**Protein abundance in untreated human HT-1080 fibrosarcoma cells [1-325 of 4228]**

HT-1080 is a human fibrosarcoma cell line widely used to study ferroptosis, an iron-dependent cell death driven by lipid peroxidation. These wild-type cells were grown with liproxstatin-1, a radical-trapping antioxidant that blocks ferroptosis. Proteins were precipitated directly on the dish and their free cysteines capped with N-ethylmaleimide before whole-proteome analysis.

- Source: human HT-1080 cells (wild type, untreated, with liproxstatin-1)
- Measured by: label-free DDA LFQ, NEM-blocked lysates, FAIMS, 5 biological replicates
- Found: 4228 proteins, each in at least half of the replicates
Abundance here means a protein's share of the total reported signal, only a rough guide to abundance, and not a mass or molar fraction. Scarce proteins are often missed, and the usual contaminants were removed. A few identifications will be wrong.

1. VIM; 30000 ppm
2. ACTC1/ACTA2/ACTG2; 24000 ppm
3. ACTB; 24000 ppm
4. H3C15; 24000 ppm
5. GAPDH; 18000 ppm
6. H2BC3/H2BC21/H2BC17/…; 17000 ppm
7. ENO1; 16000 ppm
8. H4C1; 16000 ppm
9. EEF1A1/EEF1A1P5; 16000 ppm
10. TUBA1B; 13000 ppm
11. PKM; 11000 ppm
12. H2AC18/H2AC20; 11000 ppm
13. NPM1; 10000 ppm
14. HSPA8; 10000 ppm
15. HSP90AA1; 10000 ppm
16. RPS27A/UBC/UBB; 8400 ppm
17. H1-2/H1-3; 8400 ppm
18. TUBB4B; 7000 ppm
19. PPIA; 6500 ppm
20. EEF2; 6200 ppm
21. SLC25A6; 5900 ppm
22. PFN1; 5900 ppm
23. ALDOA; 5800 ppm
24. LDHB; 5800 ppm
25. LDHA; 5700 ppm
26. ANXA2/ANXA2P2; 5700 ppm
27. HNRNPA2B1; 5500 ppm
28. HSP90AB1; 5500 ppm
29. YWHAE; 4700 ppm
30. LMNA; 4600 ppm
31. CFL1; 4600 ppm
32. RPS20; 4300 ppm
33. NME2; 4300 ppm
34. PRDX1; 4200 ppm
35. TUBB; 4200 ppm
36. HNRNPL; 4000 ppm
37. HNRNPA1/HNRNPA1L3/HNRNPA1L2; 4000 ppm
38. RPL3; 3900 ppm
39. RPL4; 3700 ppm
40. RPL8; 3500 ppm
41. LGALS1; 3500 ppm
42. RPL14; 3400 ppm
43. NCL; 3400 ppm
44. HSPD1; 3300 ppm
45. RACK1; 3200 ppm
46. PGK1; 3200 ppm
47. RPL6; 3100 ppm
48. RPS3A; 3100 ppm
49. HSPA5; 3000 ppm
50. RPS14; 3000 ppm
51. TPI1; 2900 ppm
52. RAN; 2900 ppm
53. TKT; 2800 ppm
54. HNRNPK; 2800 ppm
55. FLNA; 2800 ppm
56. RPS15A; 2700 ppm
57. RPL13; 2700 ppm
58. MSN; 2600 ppm
59. RPL35; 2600 ppm
60. SERBP1; 2500 ppm
61. EIF4A1; 2500 ppm
62. RPL35A; 2500 ppm
63. EIF5A/EIF5AL1; 2500 ppm
64. P4HB; 2500 ppm
65. RPS2; 2400 ppm
66. RPS18; 2400 ppm
67. RPL7; 2400 ppm
68. HNRNPU; 2300 ppm
69. ALDOC; 2300 ppm
70. RBMX; 2300 ppm
71. RPS3; 2200 ppm
72. RPL19; 2200 ppm
73. HNRNPC; 2200 ppm
74. RPL15; 2100 ppm
75. FUS; 2100 ppm
76. RPS19; 2100 ppm
77. RPL17; 2000 ppm
78. HSP90B1; 2000 ppm
79. ANXA5; 2000 ppm
80. MDH2; 2000 ppm
81. YWHAZ; 2000 ppm
82. RPLP0/RPLP0P6; 2000 ppm
83. RPS7; 2000 ppm
84. RPS25; 2000 ppm
85. RPL23A; 1900 ppm
86. CCT4; 1900 ppm
87. PTBP1; 1900 ppm
88. CALR; 1900 ppm
89. ACTN4; 1800 ppm
90. RPS8; 1800 ppm
91. TXN; 1800 ppm
92. RPL27; 1800 ppm
93. RPS11; 1700 ppm
94. ARHGDIA; 1700 ppm
95. RPS13; 1700 ppm
96. PGAM1; 1700 ppm
97. SFPQ; 1700 ppm
98. EEF1G; 1700 ppm
99. RPL21; 1700 ppm
100. RPL13A/RPL13AP3; 1700 ppm
101. RPL5; 1700 ppm
102. CSRP1; 1700 ppm
103. HNRNPH1; 1600 ppm
104. SOS2/SOS1; 1600 ppm
105. RPL31; 1600 ppm
106. PA2G4; 1600 ppm
107. HSPE1; 1600 ppm
108. HNRNPA3; 1600 ppm
109. RPL18; 1600 ppm
110. RPL26/RPL26L1; 1500 ppm
111. RPL7A; 1500 ppm
112. RPS4X; 1500 ppm
113. RPS6; 1400 ppm
114. ATP5F1B; 1400 ppm
115. RPL28; 1400 ppm
116. ARHGDIB; 1300 ppm
117. ACTN1; 1300 ppm
118. FASN; 1300 ppm
119. RPL12; 1300 ppm
120. RPL11; 1300 ppm
121. CAP1; 1300 ppm
122. HNRNPD; 1300 ppm
123. RPS16; 1300 ppm
124. NAP1L1; 1300 ppm
125. GSTP1; 1300 ppm
126. HSP90AB2P; 1300 ppm
127. RPL23; 1300 ppm
128. CCT7; 1200 ppm
129. ANXA1; 1200 ppm
130. TARS1; 1200 ppm
131. FKBP1A/FKBP1C; 1200 ppm
132. PLEC; 1200 ppm
133. ATP5F1A; 1200 ppm
134. RPS10/RPS10P5; 1200 ppm
135. RPSA/RPSA2; 1200 ppm
136. SET; 1200 ppm
137. MVK; 1200 ppm
138. PCNA; 1200 ppm
139. RAB1A; 1100 ppm
140. CNBP; 1100 ppm
141. CLIC1; 1100 ppm
142. CCT6A; 1100 ppm
143. RPS24; 1100 ppm
144. CCT8; 1100 ppm
145. AHCY; 1100 ppm
146. RPL10A; 1100 ppm
147. RB1CC1; 1100 ppm
148. RPL38; 1100 ppm
149. RPS23; 1100 ppm
150. CCT2; 1100 ppm
151. IMPDH2; 1100 ppm
152. RPL36AL/RPL36A; 1100 ppm
153. TAGLN2; 1100 ppm
154. RPL34; 1100 ppm
155. MAPRE1; 1100 ppm
156. PDIA3; 1000 ppm
157. HSPA1A/HSPA1B; 1000 ppm
158. HSPA9; 1000 ppm
159. MYH9; 1000 ppm
160. SRSF3; 1000 ppm
161. CDC37; 1000 ppm
162. PPIB; 1000 ppm
163. C1QBP; 1000 ppm
164. AHNAK; 990 ppm
165. SUMO2/SUMO3/SUMO4; 990 ppm
166. FSCN1; 990 ppm
167. RPS17; 990 ppm
168. LRRC59; 980 ppm
169. RPS9; 960 ppm
170. CAPZB; 950 ppm
171. PCBP2; 950 ppm
172. SSB; 950 ppm
173. CORO1C; 920 ppm
174. IQGAP1; 920 ppm
175. DNAJA1; 910 ppm
176. RPL24; 910 ppm
177. RPL10; 900 ppm
178. BZW1; 900 ppm
179. BTF3; 900 ppm
180. RAB1B; 890 ppm
181. KPNB1; 890 ppm
182. RPL29; 880 ppm
183. LASP1; 870 ppm
184. EZR; 860 ppm
185. ITGB1; 860 ppm
186. VCL; 860 ppm
187. ERO1A; 860 ppm
188. DHX9; 850 ppm
189. TUFM; 850 ppm
190. CALM3/CALM2/CALM1; 850 ppm
191. GARS1; 840 ppm
192. RPL22; 830 ppm
193. ANPEP; 820 ppm
194. RAB10; 820 ppm
195. PSMD2; 820 ppm
196. TCP1; 820 ppm
197. LCP1; 800 ppm
198. SLC25A5; 800 ppm
199. MYL6; 800 ppm
200. SYNCRIP; 800 ppm
201. RUVBL1; 800 ppm
202. RPLP2; 790 ppm
203. YWHAB; 790 ppm
204. DDX21; 790 ppm
205. SWAP70; 790 ppm
206. PCBP1; 790 ppm
207. ILF3; 770 ppm
208. PGD; 770 ppm
209. PRDX6; 760 ppm
210. TUBB6; 750 ppm
211. DARS1; 750 ppm
212. HMGB2; 750 ppm
213. PSMA7; 750 ppm
214. DHRS2; 740 ppm
215. YBX1; 730 ppm
216. NUDC; 730 ppm
217. RPS15; 730 ppm
218. CANX; 730 ppm
219. DDX39B; 730 ppm
220. RPRD2; 720 ppm
221. TLN1; 720 ppm
222. RCC1; 720 ppm
223. SRSF7; 720 ppm
224. HDGF; 720 ppm
225. NACA; 710 ppm
226. EIF4G1; 710 ppm
227. FXR1; 700 ppm
228. WDR1; 700 ppm
229. SLC25A3; 700 ppm
230. MATR3; 700 ppm
231. RPS12; 700 ppm
232. PHB2; 690 ppm
233. CCT3; 690 ppm
234. HNRNPA0; 690 ppm
235. XRCC6; 690 ppm
236. PABPC1; 690 ppm
237. TRIM28; 680 ppm
238. CKAP4; 680 ppm
239. GART; 670 ppm
240. PRPF19; 670 ppm
241. DDX5; 670 ppm
242. FLNB; 660 ppm
243. CD44; 660 ppm
244. YWHAQ; 660 ppm
245. ACLY; 660 ppm
246. PFKP; 660 ppm
247. FBL; 660 ppm
248. HMGB1; 650 ppm
249. HNRNPM; 650 ppm
250. FRA10AC1; 650 ppm
251. H1-0; 650 ppm
252. PSMA6; 650 ppm
253. GANAB; 650 ppm
254. PDIA6; 650 ppm
255. GDI2; 650 ppm
256. PSAT1; 650 ppm
257. RAB14; 650 ppm
258. PSMB6; 650 ppm
259. DYNC1H1; 640 ppm
260. PSMA5; 640 ppm
261. UBE2N/UBE2NL; 640 ppm
262. EPRS1; 640 ppm
263. RAD23B; 640 ppm
264. PSMA4; 630 ppm
265. HNRNPF; 630 ppm
266. VDAC1; 630 ppm
267. NOLC1; 630 ppm
268. XRCC5; 620 ppm
269. CDC42; 620 ppm
270. MDH1; 620 ppm
271. H2AX/H2AC1/H2AC21; 620 ppm
272. RAB7A; 620 ppm
273. PSMB5; 620 ppm
274. CAPG; 610 ppm
275. SRSF2; 610 ppm
276. SRSF6; 610 ppm
277. NME1; 600 ppm
278. EFHD2; 600 ppm
279. TPT1; 600 ppm
280. PRKDC; 590 ppm
281. PSMC6; 590 ppm
282. ARF4; 590 ppm
283. SNRPD3; 590 ppm
284. EEF1D; 590 ppm
285. EIF3G; 590 ppm
286. VDAC2; 590 ppm
287. RPN1; 580 ppm
288. DKC1; 580 ppm
289. SF3A2; 580 ppm
290. COPA; 580 ppm
291. NONO; 570 ppm
292. RUVBL2; 570 ppm
293. NARS1; 570 ppm
294. KPNA4; 570 ppm
295. CACYBP; 570 ppm
296. CLTC; 560 ppm
297. RPL9; 560 ppm
298. CCT5; 560 ppm
299. AKR1B1; 560 ppm
300. IDH1; 560 ppm
301. EIF4H; 550 ppm
302. HNRNPAB; 550 ppm
303. ATP1A1; 550 ppm
304. AHSA1; 550 ppm
305. PSMC1; 550 ppm
306. PPP2R1A; 550 ppm
307. COTL1; 540 ppm
308. EIF2S1; 540 ppm
309. PAICS; 540 ppm
310. SNRPD1; 540 ppm
311. ACTR3; 530 ppm
312. EIF3H; 530 ppm
313. KRT18; 530 ppm
314. FUBP3; 520 ppm
315. EEF1B2; 520 ppm
316. HSPA4; 520 ppm
317. GSTO1; 510 ppm
318. VCP; 510 ppm
319. G3BP1; 510 ppm
320. CAPZA1; 510 ppm
321. PSMB1; 510 ppm
322. TRA2B; 510 ppm
323. APEX1; 510 ppm
324. EIF2S3/EIF2S3B; 510 ppm
325. GOT2; 510 ppm

The most abundant proteins are cytoskeletal (vimentin, actins, tubulins), histones, glycolytic enzymes such as GAPDH, enolase and pyruvate kinase, and chaperones, as expected for a whole-cell lysate. Vimentin at the top fits the mesenchymal origin of this line.